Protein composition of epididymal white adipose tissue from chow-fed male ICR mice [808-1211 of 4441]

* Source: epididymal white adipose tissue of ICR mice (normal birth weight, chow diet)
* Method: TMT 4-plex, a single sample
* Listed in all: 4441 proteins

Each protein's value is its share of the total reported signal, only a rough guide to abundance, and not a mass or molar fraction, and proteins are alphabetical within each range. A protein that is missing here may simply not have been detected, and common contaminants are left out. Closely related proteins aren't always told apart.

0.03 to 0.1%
* Abcd3
* Actr1b
* Actr2
* Acyp2
* Asah1
* Aspn
* Ca5b
* Cab39
* Cfh
* Col15a1
* Coro1a
* Cotl1
* Ctsa
* Cuzd1
* Ddah2
* Dhrs1
* Ecpas
* Eef1d
* Eif3b
* Eif5
* Ergic1
* Flot2
* Gbp2
* Gmps
* Gpat3
* Gpx4
* Gstk1
* Gstp1/Gstp2
* Hagh
* Hdhd2
* Hmgcs2
* Hnrnpd
* Hspa4l
* Iars2
* Kdsr
* Man2b1
* Mfge8
* Mgst1
* Napg
* Nherf1
* Pitrm1
* Pnpla2
* Ppp1r12a
* Prdx5
* Prps1
* Psap
* Psma2
* Ptgs1
* Pzp
* Qsox1
* Rala
* Rbmxl1
* Rnase9
* Rps18
* Sec61a1
* Serpinf1
* Sh3glb1
* Zcwpw1

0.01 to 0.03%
* Abhd12
* Abhd5
* Acad10
* Acad8
* Acadsb
* Acbd3
* Acss2
* Adrm1
* Afg3l2
* Aga
* Ahsa1
* Ahsg
* Ano10
* Anxa11
* Anxa13
* Ap1g1
* Ap2m1
* Apcs
* Apeh
* Apom
* Apool
* Aqp1
* Arf1/Arf3/Arf2
* Arf6
* Arhgdib
* Arl3
* Arpc1b
* Art3
* Asns
* Atad3a
* Atg7
* Atp6v0d1
* Atp6v1h
* Atxn10
* Bag3
* Bag6
* Bcam
* Bcat2
* Bckdha
* Bckdhb
* Bcl2l13
* Bhmt
* Blvrb
* Bsg
* C1qbp
* C9
* Ca4
* Cacybp
* Camk2d
* Capg
* Capza2
* Cbx3
* Ccdc22
* Ccdc66
* Ces1c
* Chchd6
* Clic1
* Clint1
* Clta
* Cltb
* Cma1
* Cnbp
* Col18a1
* Col3a1
* Col4a2
* Col5a1
* Col6a6
* Cops2
* Cpne1
* Cpt1a
* Creld1
* Crk
* Crygc/Crygb
* Cryz
* Cryzl2
* Csnk2a1
* Ctnnd1
* Ctsc
* Ctsl
* Cttn
* Cul3
* Cul4a
* Cyb5a
* Cyb5b
* Cygb
* Czib
* Dbnl
* Dcn
* Dcps
* Ddah1
* Ddx1
* Ddx17
* Dgat1
* Dhrs4
* Dhrs7
* Dhrs7b
* Diaph1
* Dync1li2
* Eci2
* Efhd2
* Ehd3
* Eif2s1
* Eif2s2
* Eif3h
* Eif3i
* Eif3j1/Eif3j2
* Eif4a3
* Eif4h
* Emc1
* Emc8
* Epcam
* Eppk1
* Ero1a
* Fabp1
* Farsb
* Fbp1
* Fggy
* Fkbp3
* Fmo2
* Fus
* Galk1
* Galk2
* Gclm
* Gcn1
* Gfpt1
* Ggt1
* Gimap4
* Glb1l2
* Gldc
* Gm2a
* Gna11
* Gna13
* Gnao1
* Gnb2
* Gnpat
* Gnpda2
* Got1
* Grb2
* Grhpr
* H3c2/H3c1
* Hbb-b2
* Hip1
* Hist1h2bp/H2bc12/H2bc3/…
* Hmox2
* Hnrnpab
* Hnrnpf
* Hnrnph1
* Hnrnpul1
* Hsd17b10
* Hyou1
* Iah1
* Iars1
* Idh3g
* Ighg1
* Ighg2b
* Iqgap2
* Isoc1
* Itgb2
* Kif21b
* Lama4
* Lars1
* Lmod1
* Lpl
* Ltf
* Luc7l2
* Manf
* Mapk3
* Mat2a
* Mia3
* Msra
* Mtap
* Mtx2
* Myo1b
* Myo1d
* Naga
* Nagk
* Naxe
* Ncl
* Ndrg2
* Ndufa13
* Ndufa7
* Ndufa8
* Ndufb5
* Ndufs4
* Ndufs7
* Ndufs8
* Ndufv2
* Nipsnap2
* Nln
* Npl
* Npr3
* Nqo1
* Nsdhl
* Nudt12
* P03987, Ig gamma-3 chain C region
* Pafah1b1
* Paics
* Pakap
* Palld
* Palm
* Palmd
* Pcmt1
* Pdhx
* Pdlim1
* Pdlim7
* Pdxk
* Pdzk1
* Pgam2
* Pgm2
* Pgm3
* Pgp
* Pgrmc1
* Phpt1
* Picalm
* Plaa
* Plpbp
* Plvap
* Pmpca
* Ppl
* Ppm1a
* Ppp2r2a
* Ppp2r5a
* Ppt1
* Prkar1a
* Psma4
* Psmb1
* Psmb2
* Psmb4
* Psmb6
* Psmb7
* Psmd4
* Psmd6
* Ptgr1
* Ptgr2
* Ptgr3
* Ptpn6
* Qars1
* Rab5b
* Rac1/Rac2/Rac3
* Ranbp1
* Rbbp7
* Rbp1
* Rcn2
* Reep5
* Rgn
* Rhog
* Rpl10a
* Rpl12
* Rpl15
* Rpl18a
* Rpl28
* Rpl3
* Rpl31
* Rpl34
* Rpl4
* Rpl6
* Rpl7a
* Rplp2
* Rps11
* Rps12
* Rps13
* Rps19
* Rps27a/Uba52/Ubb/…
* Rps5
* Rps6
* Rpsa
* Rras2
* Rtn1
* RTRAF
* S100a11
* S100a6
* Samm50
* Sar1b
* Sbds
* Scpep1
* Sec22b
* Sec23ip
* Sec61b
* Septin11
* Serbp1
* Sf3b1
* Sf3b3
* Sfxn3
* Sgta
* Slc16a1
* Slc25a20
* Slc25a24
* Snx3
* Sort1
* Spag9
* Sparc
* Spr
* Sptb
* Sqor
* Srp19
* Srp68
* Srsf7
* Stat1
* Stat5a
* Steap3
* Steap4
* Stim1
* Stoml2
* Stx12
* Stx7
* Sub1
* Suclg1
* Susd2
* Synpo2
* Tbca
* Tex101
* Tgfbi
* Thop1
* Tkfc
* Tm9sf2
* Tmed9
* Tmpo
* Tmx3
* Tnpo1
* Tomm40
* Tor1aip1
* Tpd52
* Tpd52l2
* Tpp2
* Tppp2
* Tppp3
* Trappc3
* Trim28
* Tst
* Twf1
* Txndc12
* Txnl1
* Txnrd1
* Ube2m
* Ube2v1
* Ube2v2
* Ube3a
* Ugdh
* Ugt1a6
* Uqcrb
* Vbp1
* Vwa8
* Xpnpep1
* Xpo1
* Ykt6
* Zp3r